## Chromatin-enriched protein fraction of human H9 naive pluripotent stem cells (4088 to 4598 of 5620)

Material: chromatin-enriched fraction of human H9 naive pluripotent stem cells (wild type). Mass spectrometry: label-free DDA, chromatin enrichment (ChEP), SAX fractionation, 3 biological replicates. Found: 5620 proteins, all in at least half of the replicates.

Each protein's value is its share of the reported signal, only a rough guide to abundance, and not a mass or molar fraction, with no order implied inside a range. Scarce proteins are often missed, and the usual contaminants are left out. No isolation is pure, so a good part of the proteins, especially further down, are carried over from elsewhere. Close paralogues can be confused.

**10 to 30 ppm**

| gene | protein name |
| --- | --- |
| AAK1 | AP2-associated protein kinase 1 |
| ABCA1 | Phospholipid-transporting ATPase ABCA1 |
| ABCC4 | ATP-binding cassette sub-family C member 4 |
| ACOT4 | Peroxisomal succinyl-coenzyme A thioesterase |
| ACOT9 | Acyl-coenzyme A thioesterase 9, mitochondrial |
| ACSF2 | Medium-chain acyl-CoA ligase ACSF2, mitochondrial |
| ACVR1 | Activin receptor type-1 |
| ACYP1 | Acylphosphatase-1 |
| ADAM17 | Disintegrin and metalloproteinase domain-containing protein 17 |
| ADPGK | ADP-dependent glucokinase |
| ADPRS | ADP-ribosylhydrolase ARH3 |
| AEN | Apoptosis-enhancing nuclease |
| AFF1 | AF4/FMR2 family member 1 |
| AIDA | Axin interactor, dorsalization-associated protein |
| AKT1 | RAC-alpha serine/threonine-protein kinase |
| ALG12 | Dol-P-Man:Man(7)GlcNAc(2)-PP-Dol alpha-1,6-mannosyltransferase |
| ALKBH4 | Alpha-ketoglutarate-dependent dioxygenase alkB homolog 4 |
| ALPL | Alkaline phosphatase, tissue-nonspecific isozyme |
| AMZ2 | Archaemetzincin-2 |
| ANK2 | Ankyrin-2 |
| ANKRD11 | Ankyrin repeat domain-containing protein 11 |
| ANKRD13A | Ankyrin repeat domain-containing protein 13A |
| ANKRD54 | Ankyrin repeat domain-containing protein 54 |
| ANKS1A | Ankyrin repeat and SAM domain-containing protein 1A |
| AP3M2 | AP-3 complex subunit mu-2 |
| AP4E1 | AP-4 complex subunit epsilon-1 |
| ARGLU1 | Arginine and glutamate-rich protein 1 |
| ARHGAP18 | Rho GTPase-activating protein 18 |
| ARHGAP35 | Rho GTPase-activating protein 35 |
| ARHGAP42 | Rho GTPase-activating protein 42 |
| ARHGEF1 | Rho guanine nucleotide exchange factor 1 |
| ARHGEF10 | Rho guanine nucleotide exchange factor 10 |
| ARHGEF11 | Rho guanine nucleotide exchange factor 11 |
| ARMC5 | Armadillo repeat-containing protein 5 |
| ARNT | Aryl hydrocarbon receptor nuclear translocator |
| ARSL | Arylsulfatase L |
| ASDURF | ASNSD1 upstream open reading frame protein |
| ASPH | Aspartyl/asparaginyl beta-hydroxylase |
| ATG13 | Autophagy-related protein 13 |
| ATP2B4 | Plasma membrane calcium-transporting ATPase 4 |
| ATRIP | ATR-interacting protein |
| AUP1 | Lipid droplet-regulating VLDL assembly factor AUP1 |
| B2RBN3 | cDNA, FLJ95601, highly similar to Homo sapiens WD repeat domain 13 (WDR13), mRNA |
| B4E106 | cDNA FLJ53399, highly similar to Monocarboxylate transporter 1 |
| B7Z532 | cDNA FLJ51028, highly similar to 60 kDa heat shock protein, mitochondrial |
| BABAM1 | BRISC and BRCA1-A complex member 1 |
| BAG3 | BAG family molecular chaperone regulator 3 |
| BARD1 | BRCA1-associated RING domain protein 1 |
| BCAR1 | Breast cancer anti-estrogen resistance protein 1 |
| BCL7C | B-cell CLL/lymphoma 7 protein family member C |
| BCL9L | B-cell CLL/lymphoma 9-like protein |
| BCOR | BCL-6 corepressor |
| BID | BH3-interacting domain death agonist |
| BLOC1S2 | Biogenesis of lysosome-related organelles complex 1 subunit 2 |
| BLTP3B | Bridge-like lipid transfer protein family member 3B |
| BNIP1 | Vesicle transport protein SEC20 |
| BUB1 | Mitotic checkpoint serine/threonine-protein kinase BUB1 |
| C12orf57 | Protein C10 |
| C2CD5 | C2 domain-containing protein 5 |
| C2orf69 | Mitochondrial protein C2orf69 |
| CAPN15 | Calpain-15 |
| CARD19 | Caspase recruitment domain-containing protein 19 |
| CASC3 | Protein CASC3 |
| CASP2 | Caspase-2 |
| CASP9 | Caspase-9 |
| CBR1 | Carbonyl reductase [NADPH] 1 |
| CCDC43 | Coiled-coil domain-containing protein 43 |
| CCDC86 | Coiled-coil domain-containing protein 86 |
| CCDC88C | Protein Daple |
| CCDC97 | Coiled-coil domain-containing protein 97 |
| CCM2 | Cerebral cavernous malformations 2 protein |
| CCNT1 | Cyclin-T1 |
| CCNT2 | Cyclin-T2 |
| CDA | Cytidine deaminase |
| CDC20 | Cell division cycle protein 20 homolog |
| CDC25C | M-phase inducer phosphatase 3 |
| CDC42EP4 | Cdc42 effector protein 4 |
| CDC45 | Cell division control protein 45 homolog |
| CDK4 | Cyclin-dependent kinase 4 |
| CDKN1B | Cyclin-dependent kinase inhibitor 1B |
| CENPM | Centromere protein M |
| CENPO | Centromere protein O |
| CEP170B | Centrosomal protein of 170 kDa protein B |
| CEP85 | Centrosomal protein of 85 kDa |
| CHID1 | Chitinase domain-containing protein 1 |
| CHMP7 | Charged multivesicular body protein 7 |
| CHST2 | Carbohydrate sulfotransferase 2 |
| CISD1 | CDGSH iron-sulfur domain-containing protein 1 |
| CLASRP | CLK4-associating serine/arginine rich protein |
| CLPB | Mitochondrial disaggregase |
| CLSPN | Claspin |
| CMBL | Carboxymethylenebutenolidase homolog |
| COBL | Protein cordon-bleu |
| COMMD4 | COMM domain-containing protein 4 |
| COMMD5 | COMM domain-containing protein 5 |
| COMT | Catechol O-methyltransferase |
| CPD | Carboxypeptidase D |
| CREBBP | CREB-binding protein |
| CRTAP | Cartilage-associated protein |
| CRYBG1 | Beta/gamma crystallin domain-containing protein 1 |
| CTH | Cystathionine gamma-lyase |
| CTU2 | Cytoplasmic tRNA 2-thiolation protein 2 |
| CUL7 | Cullin-7 |
| CUTC | Copper homeostasis protein cutC homolog |
| CYC1 | Cytochrome c1, heme protein, mitochondrial |
| DCK | Deoxycytidine kinase |
| DCTN5 | Dynactin subunit 5 |
| DECR2 | Peroxisomal 2,4-dienoyl-CoA reductase [(3E)-enoyl-CoA-producing] |
| DERPC | Decreased expression in renal and prostate cancer protein |
| DHRS7 | Dehydrogenase/reductase SDR family member 7 |
| DHX57 | Putative ATP-dependent RNA helicase DHX57 |
| DIPK2A | Divergent protein kinase domain 2A |
| DIS3L2 | DIS3-like exonuclease 2 |
| DLG1 | Disks large homolog 1 |
| DNAJB12 | DnaJ homolog subfamily B member 12 |
| DNAJC25 | DnaJ homolog subfamily C member 25 |
| DPH1 | 2-(3-amino-3-carboxypropyl)histidine synthase subunit 1 |
| DTNBP1 | Dysbindin |
| DYSF | Dysferlin |
| E9PSI1 | Transmembrane 9 superfamily member |
| EAPP | E2F-associated phosphoprotein |
| ECHDC1 | Ethylmalonyl-CoA decarboxylase |
| EDRF1 | Erythroid differentiation-related factor 1 |
| EEIG2 | EEIG family member 2 |
| EHBP1 | EH domain-binding protein 1 |
| EIF2AK2 | Interferon-induced, double-stranded RNA-activated protein kinase |
| EIF2AK4 | eIF-2-alpha kinase GCN2 |
| EIF4EBP1 | Eukaryotic translation initiation factor 4E-binding protein 1 |
| EIF4EBP2 | Eukaryotic translation initiation factor 4E-binding protein 2 |
| ELF2 | E74-like factor 2 (Ets domain transcription factor), isoform CRA_b |
| ELL | RNA polymerase II elongation factor ELL |
| ELMO3 | Engulfment and cell motility protein 3 |
| ELMOD2 | ELMO domain-containing protein 2 |
| ELP4 | Elongator complex protein 4 |
| EMC4 | ER membrane protein complex subunit 4 |
| EML2 | Echinoderm microtubule-associated protein-like 2 |
| ENOSF1 | Mitochondrial enolase superfamily member 1 |
| EPC2 | Enhancer of polycomb homolog 2 |
| ERF | ETS domain-containing transcription factor ERF |
| ERGIC2 | Endoplasmic reticulum-Golgi intermediate compartment protein 2 |
| ERI3 | ERI1 exoribonuclease 3 |
| ERO1A | ERO1-like protein alpha |
| ERVK-5 | Endogenous retrovirus group K member 5 Gag polyprotein |
| ESRP1 | Epithelial splicing regulatory protein 1 |
| ETHE1 | Persulfide dioxygenase ETHE1, mitochondrial |
| EXOC3L1 | Exocyst complex component 3-like protein |
| F8A1 | 40-kDa huntingtin-associated protein |
| F8W031 | DUF3456 domain-containing protein |
| FADS1 | Acyl-CoA (8-3)-desaturase |
| FADS3 | Fatty acid desaturase 3 |
| FAM136A | Protein FAM136A |
| FAM20B | Glycosaminoglycan xylosylkinase |
| FAM76A | Protein FAM76A |
| FARP1 | FERM, ARHGEF and pleckstrin domain-containing protein 1 |
| FBRS | Probable fibrosin-1 |
| FBXL18 | F-box/LRR-repeat protein 18 |
| FBXO2 | F-box only protein 2 |
| FBXO38 | F-box only protein 38 |
| FER | Tyrosine-protein kinase Fer |
| FIRRM | FIGNL1-interacting regulator of recombination and mitosis |
| FLCN | Folliculin |
| FNDC3A | Fibronectin type-III domain-containing protein 3A |
| FOXK1 | Forkhead box protein K1 |
| FOXK2 | Forkhead box protein K2 |
| FRMD8 | FERM domain-containing protein 8 |
| FTSJ1 | tRNA (cytidine(32)/guanosine(34)-2'-O)-methyltransferase |
| GATAD1 | GATA zinc finger domain-containing protein 1 |
| GCC1 | GRIP and coiled-coil domain-containing protein 1 |
| GLRX5 | Glutaredoxin-related protein 5, mitochondrial |
| GMDS | GDP-mannose 4,6 dehydratase |
| GPBP1 | Vasculin |
| GPN3 | GPN-loop GTPase 3 |
| GPX8 | Probable glutathione peroxidase 8 |
| GRHL1 | Grainyhead-like protein 1 homolog |
| GRK6 | G protein-coupled receptor kinase 6 |
| GSS | Glutathione synthetase |
| GSTK1 | Glutathione S-transferase kappa 1 |
| GTPBP10 | GTP-binding protein 10 |
| H2BNB9 | ETV6/INO80D fusion protein |
| HAUS3 | HAUS augmin-like complex subunit 3 |
| HAUS4 | HAUS augmin-like complex subunit 4 |
| HAX1 | HCLS1-associated protein X-1 |
| HDDC2 | 5'-deoxynucleotidase HDDC2 |
| HERC1 | Probable E3 ubiquitin-protein ligase HERC1 |
| HIST1H1T | Histone cluster 1, H1t |
| HLA-A | HLA class I histocompatibility antigen, A alpha chain |
| HNF4A | Hepatocyte nuclear factor 4-alpha |
| HS2ST1 | Heparan sulfate 2-O-sulfotransferase 1 |
| HSPA12B | Heat shock 70 kDa protein 12B |
| HTATIP2 | Protein HTATIP2 |
| HUS1 | Checkpoint protein HUS1 |
| IBA57 | Iron-sulfur cluster assembly factor IBA57, mitochondrial |
| IDH2 | Isocitrate dehydrogenase [NADP], mitochondrial |
| IFI16 | Interferon, gamma-inducible protein 16, isoform CRA_a |
| IKBKB | Inhibitor of nuclear factor kappa-B kinase subunit beta |
| IKBKG | NF-kappa-B essential modulator |
| INA | Alpha-internexin |
| ING1 | Inhibitor of growth protein 1 |
| INPP5D | Phosphatidylinositol 3,4,5-trisphosphate 5-phosphatase 1 |
| INPP5F | Phosphatidylinositide phosphatase SAC2 |
| IRF3 | Interferon regulatory factor 3 |
| IRGQ | Immunity-related GTPase family Q protein |
| ISCA2 | Iron-sulfur cluster assembly 2 homolog, mitochondrial |
| ITGAV | Integrin alpha-V |
| JADE3 | Protein Jade-3 |
| KANK1 | KN motif and ankyrin repeat domain-containing protein 1 |
| KANSL2 | KAT8 regulatory NSL complex subunit 2 |
| KAT2A | Histone acetyltransferase KAT2A |
| KAT5 | Histone acetyltransferase KAT5 |
| KAT6A | Histone acetyltransferase KAT6A |
| KAZN | Kazrin |
| KCTD3 | BTB/POZ domain-containing protein KCTD3 |
| KCTD9 | BTB/POZ domain-containing protein KCTD9 |
| KDSR | 3-ketodihydrosphingosine reductase |
| KIAA0415 | KIAA0415 gene product |
| KIAA1143 | Uncharacterized protein KIAA1143 |
| KIAA2013 | Uncharacterized protein KIAA2013 |
| KIF20B | Kinesin-like protein KIF20B |
| KIF3A | Kinesin-like protein KIF3A |
| KIF5A | Kinesin heavy chain isoform 5A |
| KIFAP3 | Kinesin-associated protein 3 |
| KLC3 | Kinesin light chain 3 |
| KLF16 | Krueppel-like factor 16 |
| KLHDC3 | Kelch domain-containing protein 3 |
| KLHL11 | Kelch-like protein 11 |
| KLHL12 | Kelch-like protein 12 |
| KLHL18 | Kelch-like protein 18 |
| KMT2D | Histone-lysine N-methyltransferase 2D |
| KNSTRN | Small kinetochore-associated protein |
| LAD1 | Ladinin-1 |
| LAMB2 | Laminin subunit beta-2 |
| LAMTOR5 | Ragulator complex protein LAMTOR5 |
| LCOR | Ligand-dependent corepressor |
| LGALS3 | Galectin-3 |
| LLGL2 | LLGL scribble cell polarity complex component 2 |
| LMAN2L | VIP36-like protein |
| LRP1 | Prolow-density lipoprotein receptor-related protein 1 |
| LRRC14 | Leucine-rich repeat-containing protein 14 |
| LSG1 | Large subunit GTPase 1 homolog |
| LSM11 | U7 snRNA-associated Sm-like protein LSm11 |
| LYPLAL1 | Lysophospholipase-like protein 1 |
| LYRM7 | Complex III assembly factor LYRM7 |
| MACROH2A1 | Core histone macro-H2A.1 |
| MAP4K5 | Mitogen-activated protein kinase kinase kinase kinase 5 |
| MAX | Protein max |
| MBD4 | Methyl-CpG-binding domain protein 4 |
| MBIP | MAP3K12 binding inhibitory protein 1, isoform CRA_b |
| MBTD1 | MBT domain-containing protein 1 |
| MCL1 | Induced myeloid leukemia cell differentiation protein Mcl-1 |
| MED29 | Mediator of RNA polymerase II transcription subunit 29 |
| MED7 | Mediator of RNA polymerase II transcription subunit 7 |
| MEF2D | Myocyte-specific enhancer factor 2D |
| MICAL1 | [F-actin]-monooxygenase MICAL1 |
| MIER3 | Mesoderm induction early response protein 3 |
| MKLN1 | Muskelin |
| MKRN2 | E3 ubiquitin-protein ligase makorin-2 |
| MLLT1 | Protein ENL |
| MMGT1 | ER membrane protein complex subunit 5 |
| MPP2 | MAGUK p55 subfamily member 2 |
| MRPL1 | Large ribosomal subunit protein uL1m |
| MRPL11 | Large ribosomal subunit protein uL11m |
| MRPL17 | Large ribosomal subunit protein bL17m |
| MRPL24 | Large ribosomal subunit protein uL24m |
| MRPL3 | Large ribosomal subunit protein uL3m |
| MRPL37 | Large ribosomal subunit protein mL37 |
| MRPL47 | Large ribosomal subunit protein uL29m |
| MRPS2 | Small ribosomal subunit protein uS2m |
| MTCH1 | Mitochondrial carrier homolog 1 |
| MTFR1L | cDNA FLJ32159 fis, clone PLACE6000263 |
| MTMR1 | Phosphatidylinositol-3-phosphate phosphatase MTMR1 |
| MTMR14 | Phosphatidylinositol-3,5-bisphosphate 3-phosphatase MTMR14 |
| MYD88 | Myeloid differentiation primary response protein MyD88 |
| MYEF2 | Myelin expression factor 2 |
| MYO5B | Unconventional myosin-Vb |
| NARF | Nuclear prelamin A recognition factor |
| NBEAL2 | Neurobeachin-like protein 2 |
| NCEH1 | Neutral cholesterol ester hydrolase 1 |
| NCOA2 | Nuclear receptor coactivator 2 |
| NDUFA13 | NADH dehydrogenase [ubiquinone] 1 alpha subcomplex subunit 13 |
| NDUFAF4 | NADH dehydrogenase [ubiquinone] 1 alpha subcomplex assembly factor 4 |
| NDUFAF7 | Protein arginine methyltransferase NDUFAF7, mitochondrial |
| NDUFB9 | NADH dehydrogenase [ubiquinone] 1 beta subcomplex subunit 9 |
| NDUFS7 | NADH dehydrogenase [ubiquinone] iron-sulfur protein 7, mitochondrial |
| NEDD8 | Ubiquitin-like protein NEDD8 |
| NEIL2 | Endonuclease 8-like 2 |
| NEK3 | Serine/threonine-protein kinase Nek3 |
| NFXL1 | NF-X1-type zinc finger protein NFXL1 |
| NFYB | Nuclear transcription factor Y subunit beta |
| NKAPD1 | Uncharacterized protein NKAPD1 |
| NOA1 | Nitric oxide-associated protein 1 |
| NPTN | Neuroplastin |
| NRDE2 | Nuclear exosome regulator NRDE2 |
| NSD2 | Histone-lysine N-methyltransferase NSD2 |
| NSRP1 | Nuclear speckle splicing regulatory protein 1 |
| NT5C3A | Cytosolic 5'-nucleotidase 3A |
| NUCKS1 | Nuclear ubiquitous casein and cyclin-dependent kinase substrate 1 |
| NUDT16 | U8 snoRNA-decapping enzyme |
| NUDT2 | Bis(5'-nucleosyl)-tetraphosphatase [asymmetrical] |
| NUS1 | Dehydrodolichyl diphosphate synthase complex subunit NUS1 |
| OCIAD1 | OCIA domain-containing protein 1 |
| OCRL | Inositol polyphosphate 5-phosphatase OCRL |
| ORC6 | Origin recognition complex subunit 6 |
| OSGEP | tRNA N6-adenosine threonylcarbamoyltransferase |
| OTUD7B | OTU domain-containing protein 7B |
| P3H1 | Prolyl 3-hydroxylase 1 |
| PACSIN1 | Protein kinase C and casein kinase substrate in neurons protein 1 |
| PANK1 | Pantothenate kinase 1 |
| PATZ1 | POZ-, AT hook-, and zinc finger-containing protein 1 |
| PAXX | Protein PAXX |
| PBK | Lymphokine-activated killer T-cell-originated protein kinase |
| PBX1 | Pre-B-cell leukemia transcription factor 1 |
| PCNT | Pericentrin |
| PDPR | Pyruvate dehydrogenase phosphatase regulatory subunit, mitochondrial |
| PDRG1 | p53 and DNA damage-regulated protein 1 |
| PDXP | Chronophin |
| PEX1 | Peroxisomal ATPase PEX1 |
| PEX3 | Peroxisomal biogenesis factor 3 |
| PHACTR4 | Phosphatase and actin regulator 4 |
| PHKG2 | Phosphorylase b kinase gamma catalytic chain, liver/testis isoform |
| PI4K2B | Phosphatidylinositol 4-kinase type 2-beta |
| PIK3CB | Phosphatidylinositol 4,5-bisphosphate 3-kinase catalytic subunit beta isoform |
| PIK3R2 | Phosphatidylinositol 3-kinase regulatory subunit beta |
| PIP4K2A | Phosphatidylinositol 5-phosphate 4-kinase type-2 alpha |
| PIP4K2B | Phosphatidylinositol 5-phosphate 4-kinase type-2 beta |
| PKMYT1 | Membrane-associated tyrosine- and threonine-specific cdc2-inhibitory kinase |
| PKN1 | Serine/threonine-protein kinase N1 |
| PKNOX1 | Homeobox protein PKNOX1 |
| PLD2 | Phospholipase D2 |
| PLXND1 | Plexin-D1 |
| POFUT1 | GDP-fucose protein O-fucosyltransferase 1 |
| POLR1D | DNA-directed RNA polymerases I and III subunit RPAC2 |
| PPFIBP1 | Liprin-beta-1 |
| PPIL3 | Peptidyl-prolyl cis-trans isomerase-like 3 |
| PPP1R11 | E3 ubiquitin-protein ligase PPP1R11 |
| PPP2R2D | Serine/threonine-protein phosphatase 2A 55 kDa regulatory subunit B delta isoform |
| PRKD2 | Serine/threonine-protein kinase D2 |
| PRMT9 | Protein arginine N-methyltransferase 9 |
| PRPS2 | Ribose-phosphate pyrophosphokinase 2 |
| PRR12 | Proline-rich protein 12 |
| PSMB4 | Proteasome subunit beta type-4 |
| PTGES2 | Prostaglandin E synthase 2 |
| PTPRJ | Receptor-type tyrosine-protein phosphatase eta |
| PXDN | Peroxidasin homolog |
| R3HDM1 | R3H domain-containing protein 1 |
| RAB12 | Ras-related protein Rab-12 |
| RAB13 | Ras-related protein Rab-13 |
| RAB3D | Ras-related protein Rab-3D |
| RABGGTB | Geranylgeranyl transferase type-2 subunit beta |
| RAD51C | DNA repair protein RAD51 homolog 3 |
| RALBP1 | RalA-binding protein 1 |
| RAP1B/RAP1BL | Ras-related protein Rap-1b |
| RAPGEF1 | Rap guanine nucleotide exchange factor 1 |
| RAPH1 | Ras-associated and pleckstrin homology domains-containing protein 1 |
| RASAL2 | Ras GTPase-activating protein nGAP |
| RASSF7 | Ras association domain-containing protein 7 |
| RAVER2 | Ribonucleoprotein PTB-binding 2 |
| RBMX2 | RNA-binding motif protein, X-linked 2 |
| RBSN | Rabenosyn-5 |
| RBX1 | E3 ubiquitin-protein ligase RBX1 |
| RCC1L | RCC1-like G exchanging factor-like protein |
| RCE1 | CAAX prenyl protease 2 |
| RCOR2 | REST corepressor 2 |
| RCOR3 | REST corepressor 3 |
| RECQL4 | ATP-dependent DNA helicase Q4 |
| RECQL5 | ATP-dependent DNA helicase Q5 |
| RELA | Transcription factor p65 |
| RERE | Arginine-glutamic acid dipeptide repeats protein |
| RGPD1/RGPD2 | RANBP2-like and GRIP domain-containing protein 1 |
| RHOG | Rho-related GTP-binding protein RhoG |
| RICTOR | Rapamycin-insensitive companion of mTOR |
| RING1 | E3 ubiquitin-protein ligase RING1 |
| RIOK3 | Serine/threonine-protein kinase RIO3 |
| RIPK1 | Receptor-interacting serine/threonine-protein kinase 1 |
| RMI2 | RecQ-mediated genome instability protein 2 |
| RNASEH1 | Ribonuclease H1 |
| RNASEH2C | Ribonuclease H2 subunit C |
| RNF168 | E3 ubiquitin-protein ligase RNF168 |
| RNF181 | E3 ubiquitin-protein ligase RNF181 |
| ROCK1 | Rho-associated protein kinase 1 |
| RP2 | Protein XRP2 |
| RPP14 | Ribonuclease P protein subunit p14 |
| RRAGA/RRAGB | Ras-related GTP-binding protein A |
| RTEL1 | Regulator of telomere elongation helicase 1 |
| SCAF1 | Splicing factor, arginine/serine-rich 19 |
| SDCBP | Syntenin-1 |
| SDF4 | 45 kDa calcium-binding protein |
| SEC14L1 | SEC14-like protein 1 |
| SEC61G | Protein transport protein Sec61 subunit gamma |
| SELENON | Selenoprotein N |
| SENP6 | Sentrin-specific protease 6 |
| SETD1B | Histone-lysine N-methyltransferase SETD1B |
| SGK3 | Serine/threonine-protein kinase Sgk3 |
| SH3D21 | SH3 domain-containing protein 21 |
| SH3GLB2 | Endophilin-B2 |
| SIK3 | Serine/threonine-protein kinase SIK3 |
| SIPA1L1 | Signal-induced proliferation-associated 1-like protein 1 |
| SIPA1L2 | Signal-induced proliferation-associated 1-like protein 2 |
| SIRT6 | NAD-dependent protein deacylase sirtuin-6 |
| SLBP | Histone RNA hairpin-binding protein |
| SLC12A2 | Solute carrier family 12 member 2 |
| SLC25A1 | Tricarboxylate transport protein, mitochondrial |
| SLC25A4 | ADP/ATP translocase 1 |
| SLC27A4 | Long-chain fatty acid transport protein 4 |
| SLC30A5 | Proton-coupled zinc antiporter SLC30A5 |
| SLC44A2 | Choline transporter-like protein 2 |
| SLC6A8 | Sodium- and chloride-dependent creatine transporter 1 |
| SMAD1 | Mothers against decapentaplegic homolog 1 |
| SMG6 | Telomerase-binding protein EST1A |
| SMUG1 | Single-strand selective monofunctional uracil DNA glycosylase |
| SNF8 | Vacuolar-sorting protein SNF8 |
| SNIP1 | Smad nuclear-interacting protein 1 |
| SNX24 | Sorting nexin-24 |
| SNX7 | Sorting nexin-7 |
| SPART | Spartin |
| SPCS3 | Signal peptidase complex subunit 3 |
| SPECC1L | Cytospin-A |
| SPG11 | Spatacsin |
| SPICE1 | Spindle and centriole-associated protein 1 |
| SPINT1 | Kunitz-type protease inhibitor 1 |
| SPINT2 | Kunitz-type protease inhibitor 2 |
| SRP19 | Signal recognition particle 19 kDa protein |
| SRSF12 | Serine/arginine-rich splicing factor 12 |
| STAG3 | Cohesin subunit SA-3 |
| STIM1 | Stromal interaction molecule 1 |
| STX6 | Syntaxin-6 |
| TADA2B | Transcriptional adapter 2-beta |
| TAGLN | Transgelin |
| TAOK1 | Serine/threonine-protein kinase TAO1 |
| TAOK3 | Serine/threonine-protein kinase TAO3 |
| TARBP1 | tRNA (guanosine(18)-2'-O)-methyltransferase TARBP1 |
| TATDN1 | Deoxyribonuclease TATDN1 |
| TBC1D9B | TBC1 domain family member 9B |
| TBPL1 | TATA box-binding protein-like 1 |
| TCF25 | Ribosome quality control complex subunit TCF25 |
| TCF3 | Transcription factor E2-alpha |
| TEFM | Transcription elongation factor, mitochondrial |
| TENT2 | Poly(A) RNA polymerase GLD2 |
| TFB2M | Dimethyladenosine transferase 2, mitochondrial |
| TGIF1 | Homeobox protein TGIF1 |
| THAP9 | DNA transposase THAP9 |
| TIAM1 | Rho guanine nucleotide exchange factor TIAM1 |
| TICRR | Treslin |
| TJP3 | Tight junction protein ZO-3 |
| TLE1 | Transducin-like enhancer protein 1 |
| TMEM70 | Transmembrane protein 70, mitochondrial |
| TRAF2 | TNF receptor-associated factor 2 |
| TRAPPC2L | Trafficking protein particle complex subunit 2-like protein |
| TRIAP1 | TP53-regulated inhibitor of apoptosis 1 |
| TRIM16 | Tripartite motif-containing protein 16 |
| TRIM27 | Zinc finger protein RFP |
| TRIM3 | Tripartite motif-containing protein 3 |
| TRIM32 | E3 ubiquitin-protein ligase TRIM32 |
| TRIOBP | TRIO and F-actin-binding protein |
| TRMT13 | tRNA:m(4)X modification enzyme TRM13 homolog |
| TRMT5 | tRNA (guanine(37)-N(1))-methyltransferase |
| TSC2 | Tuberin |
| TSEN15 | tRNA-splicing endonuclease subunit Sen15 |
| TTC14 | Tetratricopeptide repeat protein 14 |
| TTC38 | Tetratricopeptide repeat protein 38 |
| TTI2 | TELO2-interacting protein 2 |
| TUBGCP4 | Gamma-tubulin complex component 4 |
| TULP3 | Tubby-related protein 3 |
| TUT4 | Terminal uridylyltransferase 4 |
| TUT7 | Terminal uridylyltransferase 7 |
| UBAP1 | Ubiquitin-associated protein 1 |
| UBE2Q1 | Ubiquitin-conjugating enzyme E2 Q1 |
| UBQLN2 | Ubiquilin-2 |
| UBTD2 | Ubiquitin domain-containing protein 2 |
| UCKL1 | Uridine-cytidine kinase-like 1 |
| UHRF1 | E3 ubiquitin-protein ligase UHRF1 |
| UNC119B | Protein unc-119 homolog B |
| UQCRB | Cytochrome b-c1 complex subunit 7 |
| USP25 | Ubiquitin carboxyl-terminal hydrolase 25 |
| USP9Y | Ubiquitin carboxyl-terminal hydrolase 9Y |
| VEZF1 | Vascular endothelial zinc finger 1 |
| VGLL4 | Transcription cofactor vestigial-like protein 4 |
| VPS41 | Vacuolar protein sorting-associated protein 41 homolog |
| VRK3 | Serine/threonine-protein kinase VRK3 |
| VWA8 | von Willebrand factor A domain-containing protein 8 |
| WASHC2C | WASH complex subunit 2C |
| WBP4 | WW domain-binding protein 4 |
| WDR6 | tRNA (34-2'-O)-methyltransferase regulator WDR6 |
| WDR62 | WD repeat-containing protein 62 |
| WDR7 | WD repeat-containing protein 7 |
| YME1L1 | ATP-dependent zinc metalloprotease YME1L1 |
| YY2 | Transcription factor YY2 |
| ZBTB11 | Zinc finger and BTB domain-containing protein 11 |
| ZBTB39 | Zinc finger and BTB domain-containing protein 39 |
| ZBTB40 | Zinc finger and BTB domain-containing protein 40 |
| ZBTB43 | Zinc finger and BTB domain-containing protein 43 |
| ZC3H7A | Zinc finger CCCH domain-containing protein 7A |
| ZCCHC7 | Zinc finger CCHC domain-containing protein 7 |
| ZFTRAF1 | Zinc finger TRAF-type-containing protein 1 |
| ZNF100 | Zinc finger protein 100 |
| ZNF121 | Zinc finger protein 121 |
| ZNF185 | Zinc finger protein 185 |
| ZNF208 | Zinc finger protein 208 |
| ZNF22 | Zinc finger protein 22 |
| ZNF24 | Zinc finger protein 24 |
| ZNF280C | Zinc finger protein 280C |
| ZNF516 | Zinc finger protein 516 |
| ZNF518A | Zinc finger protein 518A |
| ZNF589 | Zinc finger protein 589 |
| ZNF592 | Zinc finger protein 592 |
| ZNF644 | Zinc finger protein 644 |
| ZNF649 | Zinc finger protein 649 |
| ZNF808 | Zinc finger protein 808 |
| ZNF90 | Zinc finger protein 90 |
| ZNG1B/ZNG1A/ZNG1C/… | Zinc-regulated GTPase metalloprotein activator 1B |
| ZNHIT2 | Zinc finger HIT domain-containing protein 2 |
| ZYG11A | Protein zyg-11 homolog A |